== Death-associated protein 1 (Dap), Mus musculus [Q91XC8] ==

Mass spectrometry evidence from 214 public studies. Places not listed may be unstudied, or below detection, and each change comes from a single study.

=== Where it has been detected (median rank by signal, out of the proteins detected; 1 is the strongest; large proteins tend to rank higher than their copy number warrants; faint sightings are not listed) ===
* pancreas: #470 of 4800 (4 studies, 17 to 1300)
* pancreatic epithelial cells: #640 of 5400 (1 study)
* skin fibroblasts: #720 of 5400 (1 study)
* sublingual gland: #700 of 3900 (1 study)
* pancreatic cancer cells: #1100 of 7100 (1 study)
* hepatoma cells: #1200 of 8600 (1 study)
* reticulocytes: #640 of 2500 (1 study)
* pancreatic islets: #1100 of 5700 (6 studies, 840 to 3000)
* C2C12 myoblasts: #630 of 1700 (1 study)
* ovary: #1400 of 7900 (1 study)
* Paneth cells: #1100 of 4600 (1 study)
* T cells: #1400 of 5700 (2 studies, 1100 to 1700)
* hepatocytes: #1500 of 6600 (3 studies, 660 to 2800)
* intestinal crypts: #1200 of 4100 (1 study)
* Paneth cells (Mus musculus with Salmonella enterica): #1300 of 4600 (1 study)
* cardiac endothelial cells: #940 of 2100 (1 study)
* AML cells: #1500 of 5600 (1 study)
* epididymal white adipose tissue: #1500 of 5500 (4 studies, 690 to 2300)
* submandibular gland: #1300 of 3900 (1 study)
* osteoclasts: #1300 of 3400 (1 study)
* C2C12 cells: #1800 of 6100 (2 studies, 1500 to 2000)
* AML12 cells: #1500 of 4100 (3 studies, 900 to 2500)
* hematopoietic progenitor cells: #2000 of 6600 (1 study)
* liver: #1900 of 5300 (53 studies, middle half 1400 to 2700)
* Pfa1 embryonic fibroblasts: #1400 of 2800 (1 study)
* MIN6 cells: #1500 of 3000 (1 study)
* CD8+ T cells: #2300 of 6800 (8 studies, middle half 1800 to 3700)
* aorta: #1800 of 4200 (2 studies, 1400 to 2200)
* Hepa 1-6 cells: #2400 of 7800 (1 study)
* BV-2 cells: #2400 of 7100 (2 studies, 2000 to 2900)
* NCU10K cells: #1800 of 3600 (1 study)
* CD4+ T cells: #2400 of 6600 (4 studies, 1500 to 4200)
* spinal cord stem cell cultures: #2700 of 7700 (1 study)
* embryonic cerebral cortex: #2300 of 5300 (1 study)
* bone marrow: #1600 of 2600 (1 study)
* muscle stem cells: #2600 of 6900 (1 study)
* blood basophils: #1900 of 3700 (1 study)
* NIH-3T3 cells: #2300 of 5300 (6 studies, 760 to 3600)
* right atrium: #2300 of 5500 (1 study)
* embryonic fibroblasts: #2600 of 6500 (12 studies, middle half 1700 to 3700)
* Hoxb8-FL cells: #1700 of 2600 (1 study)
* lung tumor: #2500 of 5500 (1 study)
* lung: #2600 of 5700 (5 studies, 1300 to 6100)
* pericytes: #2500 of 5000 (1 study)
* bone marrow-derived macrophages: #2800 of 6400 (4 studies, 2000 to 3700)
* E0771 cells: #2700 of 6000 (1 study)
* immortalized bone marrow-derived macrophages: #2300 of 4000 (2 studies, 2000 to 2500)
* lung neutrophils: #2200 of 3800 (1 study)
* B16-F10 cells: #3100 of 7400 (1 study)
* Pfa1 cells: #2300 of 4100 (1 study)
* cortical neurons: #3100 of 6900 (1 study)
* brown adipose tissue: #2800 of 5600 (2 studies, 2500 to 3000)
* activated splenocytes: #2700 of 5000 (1 study)
* testis: #3300 of 7200 (2 studies, 3100 to 3400)
* quadriceps muscle: #2500 of 4000 (1 study)
* forebrain: #3400 of 7600 (1 study)
* colon epithelial cells: #3100 of 5800 (2 studies, 1700 to 4500)
* brain endothelial cells: #2900 of 5100 (2 studies, 1700 to 4100)
* cecum: #2700 of 4200 (1 study)
* lymph node T cells: #3400 of 7000 (1 study)
* induced regulatory T cells: #2500 of 3800 (1 study)
* Ba/F3 cells: #3000 of 5300 (2 studies, 2400 to 3600)
* cultured microglia: #3500 of 7000 (1 study)
* cytotoxic T cells: #3400 of 6600 (5 studies, 3200 to 4500)
* left ventricle: #3000 of 4900 (1 study)
* blood progenitor cells: #3800 of 8300 (1 study)
* left atrium: #3100 of 5500 (1 study)
* microglia: #3500 of 6300 (5 studies, 2300 to 4500)
* liver sinusoidal endothelial cells: #3600 of 6500 (1 study)
* heart: #3100 of 4800 (2 studies, 2900 to 3300)
* bone marrow inflammatory monocytes: #3800 of 6700 (1 study)
* cortical astrocytes: #3800 of 6500 (1 study)
* diaphragm: #3700 of 6100 (1 study)
* skeletal muscle: #3700 of 6200 (2 studies, 2300 to 5100)
* hypothalamus: #3700 of 6000 (1 study)
* fibroblasts: #4300 of 7900 (1 study)
* primary myoblasts: #3400 of 5000 (2 studies, 2700 to 4200)
* Th2 cells: #4100 of 7200 (1 study)
* N9 microglia: #3900 of 6300 (1 study)
* intestine: #3900 of 6200 (2 studies, 3100 to 4700)
* brain: #5000 of 9900 (1 study)
* B cells: #3900 of 6000 (1 study)
* preosteoclasts: #3800 of 5600 (1 study)
* spleen: #4700 of 8500 (4 studies, 1800 to 5700)
* IMG microglial cells: #4500 of 7300 (1 study)
* cardiac outflow tract: #4300 of 6200 (1 study)
* MH22a cells: #4400 of 6300 (1 study)
* gonadal white adipocytes: #4900 of 7600 (1 study)
* embryonic stem cells: #4900 of 7200 (1 study)
* colon: #5200 of 7500 (3 studies, 870 to 5800)

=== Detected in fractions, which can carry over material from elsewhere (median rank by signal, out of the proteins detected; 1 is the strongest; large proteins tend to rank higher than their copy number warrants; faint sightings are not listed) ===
* pancreas, peptide fraction (molecular weight cut-off filtrate): #19 of 510 (1 study)
* brain, RNA-bound proteins (XRNAX): #90 of 670 (1 study)
* MC38 cells, culture medium: #430 of 1800 (1 study)
* iKras PDAC cells, OOPS organic phase: #610 of 2600 (1 study)
* 9091 pancreatic cancer cells, culture medium: #740 of 2700 (1 study)
* liver, nuclear extract: #1300 of 6500 (1 study)
* C2C12 cells, cytoplasm: #1800 of 6900 (1 study)
* kidney, nuclear extract: #2100 of 7200 (1 study)

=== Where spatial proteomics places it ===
* cytoplasm: liver

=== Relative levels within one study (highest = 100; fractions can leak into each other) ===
* blastocyst 100
* BV-2 cells 100, cultured microglia 27, microglia 13
* liver 100, kidney 41, brain 26

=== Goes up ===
* primary B cells from mouse lymph nodes, activated in culture | rapamycin vs no rapamycin, both with anti-IgM + anti-CD40 + IL-4 | 4.7x (n=3)
* splenic CD23+ B cells from mice, purified and stimulated in vitro | TLR9 ligand added vs none, in wild-type B cells stimulated with anti-IgM and anti-CD40 | 1.7x (n=4)
* splenic CD23+ B cells from mice, purified and stimulated in vitro | TLR9 ligand added vs none, in Rock1 knockout B cells stimulated with anti-IgM and anti-CD40 | 1.9x (n=4)
* mouse Ba/F3 cells expressing FLT3-ITD with the insertion in the tyrosine kinase domain | quizartinib (24 h) vs untreated | 1.8x (n=4)
* subcellular fractions of mouse Ba/F3 cells expressing FLT3-ITD in the juxtamembrane domain | midostaurin (100 nM, 24 h) vs untreated | 5.2x (n=3)
* brown adipose tissue of mice | Emc3 knockout vs floxed control | 1.8x (n=3)
* cultured Kras-driven mouse cancer cells (PMXS vector control line) | 24 h starvation vs untreated | 1.4x (n=3)
* liver of BALB/c nude mice | SEKI melanoma xenograft cachexia vs tumour-free controls, females | 1.4x (n=2)
* liver of BALB/c nude mice | SEKI melanoma xenograft cachexia vs tumour-free controls, males | 1.6x (n=2)
* liver of mice | 2% cholesterol vs none, both Coasy ASO on CDAHFD | 1.6x (n=6)
* livers of adult female mice after 24 h fasting | hepatocyte Tsc1 knockout vs wild type | 1.5x (n=4)
* livers of adult female mice after 24 h fasting | hepatocyte Tsc1 knockout with RagA GTP vs wild type | 1.8x (n=4)
* liver of mice | advanced NASH (fibrotic) vs normal | 1.7x (n=8)
* cytoplasmic fraction of livers from 3-month-old C57BL/6 mice | hepatocyte-specific Atg7 knockout vs control | 2.5x
* cytoplasmic fraction of livers from 3-month-old C57BL/6 mice | hepatocyte Atg7 knockout with p62 T352A vs control | 1.9x
* quiescent primary lung fibroblasts from mice, grown to confluence in culture | 450 mOsm/l medium vs 350 mOsm/l control, both at 37 °C | 1.7x (n=2)
* cultured primary mouse mast cells | IL-4 vs untreated | 97x (n=4)
* cultured primary mouse mast cells | IgE and IL-4 vs untreated | 170x (n=4)
* cultured primary mouse mast cells | IgE and IL-33 vs untreated | 130x (n=4)
* cultured primary mouse mast cells | IL-4 and IL-33 vs untreated | 260x (n=4)
* cultured primary mouse mast cells | IgE, IL-4 and IL-33 vs untreated | 280x (n=4)
* NIH3T3 mouse fibroblast stable clones expressing human Erk1 | Erk1 R84H vs wild-type Erk1, day 3 | 1.8x (n=3)
* NIH3T3 mouse fibroblast stable clones expressing human Erk1 | day 3 vs day 1 after plating, Erk1 R84H | 1.8x (n=3)
* RAW264.7-Dox-Cas9 mouse macrophage cells with Cas9 induced by doxycycline | Psmb7 knockout vs ROSA control knockout, both stimulated with LPS | 1.9x (n=3)
* right ventricle of mice | Pkp2 conditional knockout vs control | 1.3x (n=5)
* sorted male germ cells from mouse testis | zygotene vs leptotene spermatocytes | 2.3x (n=3)
* sorted male germ cells from mouse testis | early diplotene vs late pachytene spermatocytes | 2.2x (n=3)
* spleen of C57BL/6J mice | 4 weeks vs 1 week of age | 1.9x (n=10)

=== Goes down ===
* primary B cells from mouse lymph nodes | activated vs naive | quantified only in Naive (n=3)
* CD19+ B cells sorted from lymph nodes of adult C57BL/6 mice | LPS and IL-4 (24 h) vs naive | 3.6x (n=3)
* B cells purified from lymph nodes of adult C57BL/6 mice | anti-CD40 + IL-4 (40 h) vs naive | 3.6x (n=3)
* B cells purified from lymph nodes of adult C57BL/6 mice | anti-IgM (40 h) vs naive | 4.5x (n=3)
* B cells purified from lymph nodes of adult C57BL/6 mice | anti-IgM + anti-CD40 (40 h) vs naive | 5.7x (n=3)
* B cells purified from lymph nodes of adult C57BL/6 mice | anti-IgM + anti-CD40 + IL-4 (40 h) vs naive | 4.4x (n=3)
* B cells purified from lymph nodes of adult C57BL/6 mice | anti-IgM + IL-4 (40 h) vs naive | 7.7x (n=3)
* primary CD4+ T cells from mice transduced with an empty vector | CD3/CD28 activation for 24 h vs non-stimulated, empty vector | 3.7x (n=4)
* primary CD4+ T cells from mice transduced with an empty vector | CD3/CD28 activation for 48 h vs non-stimulated, empty vector | 5.2x (n=4)
* CD8+ T cells from wild-type mice | CD3/CD28 stimulation for 48 h vs not stimulated, Foxk1 knockout | 6.9x (n=4)
* cultured dorsal root ganglion explants of adult wild-type mice | oxaliplatin (50 uM, 48 h) vs vehicle | 1.8x (n=4)
* cultured dorsal root ganglion explants of adult wild-type mice | oxaliplatin (25 uM, 48 h) vs vehicle | 1.8x (n=4)
* mouse embryonic fibroblasts and early iPSC colonies during reprogramming with Yamanaka factors | CYLD-deficient vs wild-type, day 4 of reprogramming | quantified only in WT day 4 (n=3)
* Lin-negative leukemia stem cells sorted from spleens of leukemic mice | Slc6a6 (TauT) knockout vs wild type | 2.7x (n=5)
* liver of male C57BL/6 mice | NPLC0393 vs no NPLC0393, both with CCl4 | 1.5x (n=3)
* quiescent primary lung fibroblasts from mice, grown to confluence in culture | 32 °C vs 37 °C, both in 350 mOsm/l medium | 1.4x (n=2)
* oocytes isolated from mouse ovaries | postnatal day 5 vs day 2 | quantified only in P2 (n=6)
* primary hepatocytes isolated from liver of adult male C57BL/6NTac mice and 2D-cultured vs liver of adult male C57BL/6NTac mice | 24 h 2D culture of primary hepatocytes vs whole liver | 6.2x (n=8)
* RAW264.7-Dox-Cas9 mouse macrophage cells with Cas9 induced by doxycycline | LPS vs untreated, in ROSA control knockout cells | 2.2x (n=3)

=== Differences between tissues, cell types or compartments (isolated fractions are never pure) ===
* Mus musculus | kidney vs brain | 1.6x higher (n=2)
* Mus musculus nuclear extract | kidney vs liver, ZT4 | 2.1x lower (n=3)
* Mus musculus nuclear extract | kidney vs liver, ZT7 | 3.4x lower (n=3)
* Mus musculus nuclear extract | kidney vs liver, ZT10 | 5.5x lower (n=3)
* Mus musculus | Lgr5-high cells vs Lgr5-low cells | 2.1x higher (n=12)
* Mus musculus | liver vs brain | 3.9x higher (n=2)
* Mus musculus nuclear extract | lung vs liver, ZT7 | 3.1x lower (n=3)
* Mus musculus nuclear extract | lung vs liver, ZT10 | 6x lower (n=3)
* Mus musculus | pDC vs cDC1 | 3x higher (n=4)
* Mus musculus | pDC vs cDC2 | 25x higher (n=4)
* heart tissue of mice | right atrium vs right ventricle | 3.5x higher (n=3)

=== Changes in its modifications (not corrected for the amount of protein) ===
* S3 phosphorylation (Q91XC8): ULK1/ULK2 double knockout mouse embryonic fibroblasts | HBSS starvation (1 h) vs fed DMEM, in ULK1-re-expressing cells | 3.2x lower (n=5)
* S3 phosphorylation (Q91XC8): mouse NMuMG mammary epithelial cells stably expressing the indicated construct | Fgfr2 lacking exon 18 fused to Bicc1 vs full-length Fgfr2 fused to Bicc1 | 1.9x higher (n=3)
* S51 phosphorylation (Q91XC8): mouse Ba/F3 pro-B cells expressing JAK2 | JAK2 V617F vs wild-type JAK2, both untreated | 3.1x higher (n=4)
* S51 phosphorylation (Q91XC8): mouse Ba/F3 pro-B cells expressing JAK2 | EPO vs untreated, wild-type JAK2 | 6.5x higher (n=4)
* S51 phosphorylation (Q91XC8): mouse NIH3T3 cell clones stably expressing human Erk1 | day 3 vs day 1 after plating, Erk1 R84H | 3.7x higher (n=3)
* S51 phosphorylation (Q91XC8): mouse NIH3T3 cell clones stably expressing human Erk1 | BVD-523 vs no inhibitor, Erk1 R84S, day 3 | 3.6x higher (n=3)
* S51 phosphorylation (Q91XC8): mouse NMuMG mammary epithelial cells stably expressing the indicated construct | Fgfr2 lacking exon 18 overexpression vs GFP | 1.5x higher (n=4)
* S51 phosphorylation (Q91XC8): mouse NMuMG mammary epithelial cells stably expressing the indicated construct | Fgfr2 lacking exon 18 fused to Bicc1 vs full-length Fgfr2 fused to Bicc1 | 1.9x higher (n=3)